Kryptolebias marmoratus transitional endoplasmic reticulum ATPase (XP_017269273.1)

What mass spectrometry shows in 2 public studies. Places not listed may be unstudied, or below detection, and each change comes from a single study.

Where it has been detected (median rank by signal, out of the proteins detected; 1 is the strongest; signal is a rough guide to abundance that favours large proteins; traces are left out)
- brain  no. 82 of 810 (1 study)
- liver  no. 100 of 800 (1 study)
- gonad  no. 91 of 370 (1 study)
- forebrain  no. 260 of 1200 (1 study)